# Homo sapiens ANKRD30B Ankyrin repeat domain-containing protein 30B

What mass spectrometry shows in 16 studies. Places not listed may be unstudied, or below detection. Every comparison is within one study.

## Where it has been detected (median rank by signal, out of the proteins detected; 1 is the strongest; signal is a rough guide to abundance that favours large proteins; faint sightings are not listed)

* hCMEC/D3 cells: rank 900 of 3200 (1 study)
* coronary artery endothelial cells: rank 1100 of 4800 (1 study)
* MO3.13 cells: rank 720 of 1600 (1 study)
* colorectal tumor: rank 1900 of 10000 (1 study)
* LPS141 cells: rank 1600 of 6600 (1 study)
* NCI-H292 cells: rank 2400 of 6000 (1 study)
* cervical squamous cell carcinoma cells: rank 2600 of 6300 (1 study)
* prostate cancer cells: rank 3400 of 9600 (1 study)
* T47D cells: rank 3300 of 5900 (1 study)
* colon organoids: rank 4100 of 7400 (1 study)
* exocrine pancreas parenchyma: rank 3900 of 5900 (1 study)
* EGI-1 cells: rank 4000 of 5800 (1 study)

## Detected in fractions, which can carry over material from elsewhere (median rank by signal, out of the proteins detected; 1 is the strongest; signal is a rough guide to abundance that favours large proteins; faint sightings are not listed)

* T47D cells, mitochondria: rank 560 of 2100 (1 study)

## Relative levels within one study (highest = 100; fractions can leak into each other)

* NALM-6 cells 100, MHH-CALL-3 cells 12, SUP-B15 cells 9, TMD5 cells 9, down to MOLT-4 cells 5

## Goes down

* narciclasine (24 h) vs DMSO, in human HMC3 microglial cells: 1.6× (n=3)
* Torin2 (24 h) vs DMSO, in human HMC3 microglial cells: 2.2× (n=3)

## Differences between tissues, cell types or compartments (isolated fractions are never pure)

* PC3 vs 22RV1 cells, both vehicle controls in full medium, in Homo sapiens: 4.3× higher (n=2)